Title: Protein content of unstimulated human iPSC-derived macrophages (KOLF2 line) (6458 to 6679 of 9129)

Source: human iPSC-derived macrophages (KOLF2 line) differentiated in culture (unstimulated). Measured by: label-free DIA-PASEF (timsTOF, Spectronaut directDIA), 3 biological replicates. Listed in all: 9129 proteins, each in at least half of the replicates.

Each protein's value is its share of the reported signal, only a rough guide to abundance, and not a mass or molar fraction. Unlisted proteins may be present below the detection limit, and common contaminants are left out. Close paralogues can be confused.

RSPRY1 – RING finger and SPRY domain-containing protein 1 [Q96DX4]	9 ppm
VMAC – Vimentin-type intermediate filament-associated coiled-coil protein [Q2NL98]	9 ppm
CCDC174 – Coiled-coil domain-containing protein 174 [Q6PII3]	9 ppm
MTRF1 – Peptide chain release factor 1, mitochondrial [O75570]	9 ppm
MALSU1 – Mitochondrial assembly of ribosomal large subunit protein 1 [Q96EH3]	9 ppm
ALAS1 – 5-aminolevulinate synthase, non-specific, mitochondrial [P13196]	9 ppm
TMEM161A – Transmembrane protein 161A [Q9NX61]	9 ppm
RHOF – Rho-related GTP-binding protein RhoF [Q9HBH0]	9 ppm
BCL2L12 – Bcl-2-like protein 12 [Q9HB09]	9 ppm
NFKBIA – NF-kappa-B inhibitor alpha [P25963]	9 ppm
USP33 – Ubiquitin carboxyl-terminal hydrolase 33 [Q8TEY7]	8.9 ppm
ANKRD49 – Ankyrin repeat domain-containing protein 49 [Q8WVL7]	8.9 ppm
COA1 – Cytochrome c oxidase assembly factor 1 homolog [Q9GZY4]	8.9 ppm
TSSC4 – U5 small nuclear ribonucleoprotein TSSC4 [Q9Y5U2]	8.9 ppm
PDCD7 – Programmed cell death protein 7 [Q8N8D1]	8.9 ppm
NECAP1 – Adaptin ear-binding coat-associated protein 1 [Q8NC96]	8.9 ppm
RRP7A – Ribosomal RNA-processing protein 7 homolog A [Q9Y3A4]	8.9 ppm
HYI – Putative hydroxypyruvate isomerase [Q5T013]	8.9 ppm
BRAF – Serine/threonine-protein kinase B-raf [P15056]	8.9 ppm
SUOX – Sulfite oxidase, mitochondrial [P51687]	8.9 ppm
CCDC71L – Coiled-coil domain-containing protein 71L [Q8N9Z2]	8.9 ppm
PIP4K2B – Phosphatidylinositol 5-phosphate 4-kinase type-2 beta [P78356]	8.9 ppm
ZHX1 – Zinc fingers and homeoboxes protein 1 [Q9UKY1]	8.9 ppm
ITPK1 – Inositol-tetrakisphosphate 1-kinase [Q13572]	8.9 ppm
UTP25 – U3 small nucleolar RNA-associated protein 25 homolog [Q68CQ4]	8.9 ppm
MAP3K11 – Mitogen-activated protein kinase kinase kinase 11 [Q16584]	8.9 ppm
DNAH9 – Dynein axonemal heavy chain 9 [Q9NYC9]	8.9 ppm
WWC1 – Protein KIBRA [Q8IX03]	8.9 ppm
AMBRA1 – Activating molecule in BECN1-regulated autophagy protein 1 [Q9C0C7]	8.9 ppm
HLA-H – Putative HLA class I histocompatibility antigen, alpha chain H [P01893]	8.9 ppm
TNFAIP6 – Tumor necrosis factor-inducible gene 6 protein [P98066]	8.9 ppm
SLAMF7 – SLAM family member 7 [Q9NQ25]	8.9 ppm
ZC3H18 – Zinc finger CCCH domain-containing protein 18 [Q86VM9]	8.8 ppm
PDK1 – [Pyruvate dehydrogenase (acetyl-transferring)] kinase isozyme 1, mitochondrial [Q15118]	8.8 ppm
PGGHG – Protein-glucosylgalactosylhydroxylysine glucosidase [Q32M88]	8.8 ppm
TMEM62 – Transmembrane protein 62 [Q0P6H9]	8.8 ppm
MED11 – Mediator of RNA polymerase II transcription subunit 11 [Q9P086]	8.8 ppm
SPECC1L – Cytospin-A [Q69YQ0]	8.8 ppm
CCM2 – Cerebral cavernous malformations 2 protein [Q9BSQ5]	8.8 ppm
ATXN1 – Ataxin-1 [P54253]	8.8 ppm
KLC2 – Kinesin light chain 2 [Q9H0B6]	8.8 ppm
ODF2 – Outer dense fiber protein 2 [Q5BJF6]	8.8 ppm
CD93 – Complement component C1q receptor [Q9NPY3]	8.8 ppm
NUDT15 – Nucleotide triphosphate diphosphatase NUDT15 [Q9NV35]	8.8 ppm
PDZD8 – PDZ domain-containing protein 8 [Q8NEN9]	8.8 ppm
UBTD1 – Ubiquitin domain-containing protein 1 [Q9HAC8]	8.8 ppm
GFOD2 – Glucose-fructose oxidoreductase domain-containing protein 2 [Q3B7J2]	8.8 ppm
HEG1 – Protein HEG homolog 1 [Q9ULI3]	8.8 ppm
C6orf89 – Bombesin receptor-activated protein C6orf89 [Q6UWU4]	8.8 ppm
IFNAR2 – Interferon alpha/beta receptor 2 [P48551]	8.8 ppm
CACUL1 – CDK2-associated and cullin domain-containing protein 1 [Q86Y37]	8.8 ppm
PDCD2L – Programmed cell death protein 2-like [Q9BRP1]	8.8 ppm
SERGEF – Secretion-regulating guanine nucleotide exchange factor [Q9UGK8]	8.8 ppm
RGL1 – Ral guanine nucleotide dissociation stimulator-like 1 [Q9NZL6]	8.8 ppm
WDR33 – pre-mRNA 3' end processing protein WDR33 [Q9C0J8]	8.8 ppm
INTS10 – Integrator complex subunit 10 [Q9NVR2]	8.8 ppm
CA13 – Carbonic anhydrase 13 [Q8N1Q1]	8.8 ppm
FBXL12 – F-box/LRR-repeat protein 12 [Q9NXK8]	8.7 ppm
MTG1 – Mitochondrial ribosome-associated GTPase 1 [Q9BT17]	8.7 ppm
CCDC66 – Coiled-coil domain-containing protein 66 [A2RUB6]	8.7 ppm
OSCP1 – Protein OSCP1 [Q8WVF1]	8.7 ppm
SCARF1 – Scavenger receptor class F member 1 [Q14162]	8.7 ppm
RNF126 – E3 ubiquitin-protein ligase RNF126 [Q9BV68]	8.7 ppm
TDP1 – Tyrosyl-DNA phosphodiesterase 1 [Q9NUW8]	8.7 ppm
FBXW11 – F-box/WD repeat-containing protein 11 [Q9UKB1]	8.7 ppm
DESI1 – Desumoylating isopeptidase 1 [Q6ICB0]	8.7 ppm
ADAT3 – Probable inactive tRNA-specific adenosine deaminase-like protein 3 [Q96EY9]	8.7 ppm
ABHD18 – Protein ABHD18 [Q0P651]	8.7 ppm
ZNF800 – Zinc finger protein 800 [Q2TB10]	8.7 ppm
SLC1A3 – Excitatory amino acid transporter 1 [P43003]	8.7 ppm
OSBPL7 – Oxysterol-binding protein-related protein 7 [Q9BZF2]	8.7 ppm
COL6A6 – Collagen alpha-6(VI) chain [A6NMZ7]	8.7 ppm
SEMA3C – Semaphorin-3C [Q99985]	8.7 ppm
RBFA – Putative ribosome-binding factor A, mitochondrial [Q8N0V3]	8.7 ppm
CYTH2 – Cytohesin-2 [Q99418]	8.7 ppm
TULP3 – Tubby-related protein 3 [O75386]	8.7 ppm
SARM1 – NAD(+) hydrolase SARM1 [Q6SZW1]	8.7 ppm
MAGI1 – Membrane-associated guanylate kinase, WW and PDZ domain-containing protein 1 [Q96QZ7]	8.7 ppm
ROBO1 – Roundabout homolog 1 [Q9Y6N7]	8.7 ppm
ADAM15 – Disintegrin and metalloproteinase domain-containing protein 15 [Q13444]	8.7 ppm
IRAK1 – Interleukin-1 receptor-associated kinase 1 [P51617]	8.7 ppm
GMDS – GDP-mannose 4,6 dehydratase [O60547]	8.7 ppm
GABPB1 – GA-binding protein subunit beta-1 [Q06547]	8.6 ppm
NR2C2AP – Nuclear receptor 2C2-associated protein [Q86WQ0]	8.6 ppm
TUBA4A – Tubulin alpha-4A chain [P68366]	8.6 ppm
MADD – MAP kinase-activating death domain protein [Q8WXG6]	8.6 ppm
CHKB – Choline/ethanolamine kinase [Q9Y259]	8.6 ppm
TTL – Tubulin--tyrosine ligase [Q8NG68]	8.6 ppm
DLG1 – Disks large homolog 1 [Q12959]	8.6 ppm
SFT2D1 – Vesicle transport protein SFT2A [Q8WV19]	8.6 ppm
ALG8 – Dolichyl pyrophosphate Glc1Man9GlcNAc2 alpha-1,3-glucosyltransferase [Q9BVK2]	8.6 ppm
UBXN2B – UBX domain-containing protein 2B [Q14CS0]	8.6 ppm
DCBLD2 – Discoidin, CUB and LCCL domain-containing protein 2 [Q96PD2]	8.6 ppm
ZSWIM8 – Zinc finger SWIM domain-containing protein 8 [A7E2V4]	8.6 ppm
PEX16 – Peroxisomal membrane protein PEX16 [Q9Y5Y5]	8.6 ppm
TUBGCP5 – Gamma-tubulin complex component 5 [Q96RT8]	8.6 ppm
MAPK10 – Mitogen-activated protein kinase 10 [P53779]	8.6 ppm
USP20 – Ubiquitin carboxyl-terminal hydrolase 20 [Q9Y2K6]	8.6 ppm
SYCP2 – Synaptonemal complex protein 2 [Q9BX26]	8.6 ppm
DHX37 – Probable ATP-dependent RNA helicase DHX37 [Q8IY37]	8.6 ppm
FBXO11 – F-box only protein 11 [Q86XK2]	8.6 ppm
PITPNM1 – Membrane-associated phosphatidylinositol transfer protein 1 [O00562]	8.6 ppm
UBAC1 – Ubiquitin-associated domain-containing protein 1 [Q9BSL1]	8.6 ppm
WAC – WW domain-containing adapter protein with coiled-coil [Q9BTA9]	8.5 ppm
SRPK2 – SRSF protein kinase 2 [P78362]	8.5 ppm
DGAT1 – Diacylglycerol O-acyltransferase 1 [O75907]	8.5 ppm
CHD2 – Chromodomain-helicase-DNA-binding protein 2 [O14647]	8.5 ppm
CAMLG – Guided entry of tail-anchored proteins factor CAMLG [P49069]	8.5 ppm
HACD2 – Very-long-chain (3R)-3-hydroxyacyl-CoA dehydratase 2 [Q6Y1H2]	8.5 ppm
PHC3 – Polyhomeotic-like protein 3 [Q8NDX5]	8.5 ppm
AGPAT4 – 1-acyl-sn-glycerol-3-phosphate acyltransferase delta [Q9NRZ5]	8.5 ppm
SPOUT1 – 28S rRNA (uridine-N(3))-methyltransferase [Q5T280]	8.5 ppm
DPH6 – Diphthine--ammonia ligase [Q7L8W6]	8.5 ppm
ZNF813 – Zinc finger protein 813 [Q6ZN06]	8.5 ppm
AP4B1 – AP-4 complex subunit beta-1 [Q9Y6B7]	8.5 ppm
DPH5 – Diphthine methyl ester synthase [Q9H2P9]	8.5 ppm
ANKRD16 – Ankyrin repeat domain-containing protein 16 [Q6P6B7]	8.5 ppm
OCIAD2 – OCIA domain-containing protein 2 [Q56VL3]	8.5 ppm
ZDHHC7 – Palmitoyltransferase ZDHHC7 [Q9NXF8]	8.5 ppm
RAB3D – Ras-related protein Rab-3D [O95716]	8.5 ppm
NSMCE1 – Non-structural maintenance of chromosomes element 1 homolog [Q8WV22]	8.5 ppm
PHF23 – PHD finger protein 23 [Q9BUL5]	8.5 ppm
CCDC92 – Coiled-coil domain-containing protein 92 [Q53HC0]	8.5 ppm
ALDH1L2 – Mitochondrial 10-formyltetrahydrofolate dehydrogenase [Q3SY69]	8.5 ppm
MINDY1 – Ubiquitin carboxyl-terminal hydrolase MINDY-1 [Q8N5J2]	8.5 ppm
MAPK12 – Mitogen-activated protein kinase 12 [P53778]	8.5 ppm
PLEKHF1 – Pleckstrin homology domain-containing family F member 1 [Q96S99]	8.4 ppm
QSER1 – Glutamine and serine-rich protein 1 [Q2KHR3]	8.4 ppm
MPPE1 – Metallophosphoesterase 1 [Q53F39]	8.4 ppm
SLC9A1 – Sodium/hydrogen exchanger 1 [P19634]	8.4 ppm
CKS1B – Cyclin-dependent kinases regulatory subunit 1 [P61024]	8.4 ppm
MMADHC – Cobalamin trafficking protein CblD [Q9H3L0]	8.4 ppm
FEZ2 – Fasciculation and elongation protein zeta-2 [Q9UHY8]	8.4 ppm
SYT6 – Synaptotagmin-6 [Q5T7P8]	8.4 ppm
PYCR2 – Pyrroline-5-carboxylate reductase 2 [Q96C36]	8.4 ppm
NMRAL1 – NmrA-like family domain-containing protein 1 [Q9HBL8]	8.4 ppm
PHF10 – PHD finger protein 10 [Q8WUB8]	8.4 ppm
POLR3H – DNA-directed RNA polymerase III subunit RPC8 [Q9Y535]	8.4 ppm
PALS2 – Protein PALS2 [Q9NZW5]	8.4 ppm
WASF1 – Actin-binding protein WASF1 [Q92558]	8.4 ppm
SMG7 – Nonsense-mediated mRNA decay factor SMG7 [Q92540]	8.4 ppm
PMS2 – Mismatch repair endonuclease PMS2 [P54278]	8.4 ppm
SPINDOC – Spindlin interactor and repressor of chromatin-binding protein [Q9BUA3]	8.4 ppm
TCTN3 – Tectonic-3 [Q6NUS6]	8.4 ppm
ABT1 – Activator of basal transcription 1 [Q9ULW3]	8.4 ppm
SLAMF1 – Signaling lymphocytic activation molecule [Q13291]	8.4 ppm
CCNDBP1 – Cyclin-D1-binding protein 1 [O95273]	8.4 ppm
ADCY6 – Adenylate cyclase type 6 [O43306]	8.4 ppm
INTS6L – Integrator complex subunit 6-like [Q5JSJ4]	8.4 ppm
RNF10 – E3 ubiquitin-protein ligase RNF10 [Q8N5U6]	8.4 ppm
RFC1 – Replication factor C subunit 1 [P35251]	8.4 ppm
VMA12 – Vacuolar ATPase assembly protein VMA12 [Q8N511]	8.4 ppm
MTHFSD – Methenyltetrahydrofolate synthase domain-containing protein [Q2M296]	8.4 ppm
ARID1B – AT-rich interactive domain-containing protein 1B [Q8NFD5]	8.4 ppm
SHFL – Shiftless antiviral inhibitor of ribosomal frameshifting protein [Q9NUL5]	8.4 ppm
KDM3A – Lysine-specific demethylase 3A [Q9Y4C1]	8.4 ppm
NID1 – Nidogen-1 [P14543]	8.4 ppm
LENG9 – Leukocyte receptor cluster member 9 [Q96B70]	8.4 ppm
LYRM1 – LYR motif-containing protein 1 [O43325]	8.4 ppm
NEU3 – Sialidase-3 [Q9UQ49]	8.3 ppm
METTL17 – Ribosome assembly protein METTL17, mitochondrial [Q9H7H0]	8.3 ppm
FCF1 – rRNA-processing protein FCF1 homolog [Q9Y324]	8.3 ppm
B4GAT1 – Beta-1,4-glucuronyltransferase 1 [O43505]	8.3 ppm
POLR3K – DNA-directed RNA polymerase III subunit RPC10 [Q9Y2Y1]	8.3 ppm
SMIM10L1 – Small integral membrane protein 10-like protein 1 [P0DMW3]	8.3 ppm
SZRD1 – SUZ RNA-binding domain-containing [Q7Z422]	8.3 ppm
DYRK1A – Dual specificity tyrosine-phosphorylation-regulated kinase 1A [Q13627]	8.3 ppm
SURF2 – Surfeit locus protein 2 [Q15527]	8.3 ppm
TPRA1 – Transmembrane protein adipocyte-associated 1 [Q86W33]	8.3 ppm
DHX32 – Putative pre-mRNA-splicing factor ATP-dependent RNA helicase DHX32 [Q7L7V1]	8.3 ppm
TAOK1 – Serine/threonine-protein kinase TAO1 [Q7L7X3]	8.3 ppm
SERPING1 – Plasma protease C1 inhibitor [P05155]	8.3 ppm
BIRC3 – Baculoviral IAP repeat-containing protein 3 [Q13489]	8.3 ppm
KIFC3 – Kinesin-like protein KIFC3 [Q9BVG8]	8.3 ppm
TLNRD1 – Talin rod domain-containing protein 1 [Q9H1K6]	8.3 ppm
TSC22D1 – TSC22 domain family protein 1 [Q15714]	8.3 ppm
FAAH2 – Fatty-acid amide hydrolase 2 [Q6GMR7]	8.3 ppm
ADAP1 – Arf-GAP with dual PH domain-containing protein 1 [O75689]	8.3 ppm
PRKACB – cAMP-dependent protein kinase catalytic subunit beta [P22694]	8.3 ppm
BCAR3 – Breast cancer anti-estrogen resistance protein 3 [O75815]	8.3 ppm
SERPINB2 – Plasminogen activator inhibitor 2 [P05120]	8.3 ppm
ALDH1L1 – Cytosolic 10-formyltetrahydrofolate dehydrogenase [O75891]	8.3 ppm
VPS13B – Intermembrane lipid transfer protein VPS13B [Q7Z7G8]	8.3 ppm
RAD9A – Cell cycle checkpoint control protein RAD9A [Q99638]	8.3 ppm
TFDP1 – Transcription factor Dp-1 [Q14186]	8.3 ppm
PCNX3 – Pecanex-like protein 3 [Q9H6A9]	8.3 ppm
RBKS – Ribokinase [Q9H477]	8.3 ppm
FAM8A1 – Protein FAM8A1 [Q9UBU6]	8.3 ppm
RECK – Reversion-inducing cysteine-rich protein with Kazal motifs [O95980]	8.2 ppm
IDO1 – Indoleamine 2,3-dioxygenase 1 [P14902]	8.2 ppm
WDSUB1 – WD repeat, SAM and U-box domain-containing protein 1 [Q8N9V3]	8.2 ppm
THUMPD3 – tRNA (guanine(6)-N(2))-methyltransferase THUMP3 [Q9BV44]	8.2 ppm
NRDE2 – Nuclear exosome regulator NRDE2 [Q9H7Z3]	8.2 ppm
RIOX2 – Ribosomal oxygenase 2 [Q8IUF8]	8.2 ppm
VCAM1 – Vascular cell adhesion protein 1 [P19320]	8.2 ppm
CD28 – T-cell-specific surface glycoprotein CD28 [P10747]	8.2 ppm
SAMTOR – S-adenosylmethionine sensor upstream of mTORC1 [Q1RMZ1]	8.2 ppm
TTI1 – TELO2-interacting protein 1 homolog [O43156]	8.2 ppm
DENND1A – DENN domain-containing protein 1A [Q8TEH3]	8.2 ppm
GPR107 – Protein GPR107 [Q5VW38]	8.2 ppm
TMEM126B – Complex I assembly factor TMEM126B, mitochondrial [Q8IUX1]	8.2 ppm
CCDC97 – Coiled-coil domain-containing protein 97 [Q96F63]	8.2 ppm
NSUN4 – 5-cytosine rRNA methyltransferase NSUN4 [Q96CB9]	8.2 ppm
TADA2B – Transcriptional adapter 2-beta [Q86TJ2]	8.2 ppm
NEXN – Nexilin [Q0ZGT2]	8.2 ppm
SERAC1 – Protein SERAC1 [Q96JX3]	8.2 ppm
CSGALNACT2 – Chondroitin sulfate N-acetylgalactosaminyltransferase 2 [Q8N6G5]	8.2 ppm
POLR3D – DNA-directed RNA polymerase III subunit RPC4 [P05423]	8.2 ppm
NCBP2AS2 – Protein NCBP2AS2 [Q69YL0]	8.1 ppm
OBSL1 – Obscurin-like protein 1 [O75147]	8.1 ppm
ZBTB8OS – Protein archease [Q8IWT0]	8.1 ppm
CWF19L1 – CWF19-like protein 1 [Q69YN2]	8.1 ppm
LPCAT3 – Lysophospholipid acyltransferase 5 [Q6P1A2]	8.1 ppm
KBTBD2 – Kelch repeat and BTB domain-containing protein 2 [Q8IY47]	8.1 ppm
CD2BP2 – CD2 antigen cytoplasmic tail-binding protein 2 [O95400]	8.1 ppm
ATF2 – Cyclic AMP-dependent transcription factor ATF-2 [P15336]	8.1 ppm
ZNF618 – Zinc finger protein 618 [Q5T7W0]	8.1 ppm
GNA12 – Guanine nucleotide-binding protein subunit alpha-12 [Q03113]	8.1 ppm
COX10 – Protoheme IX farnesyltransferase, mitochondrial [Q12887]	8.1 ppm
MED22 – Mediator of RNA polymerase II transcription subunit 22 [Q15528]	8.1 ppm
ORMDL3 – ORM1-like protein 3 [Q8N138]	8.1 ppm
FABP4 – Fatty acid-binding protein, adipocyte [P15090]	8.1 ppm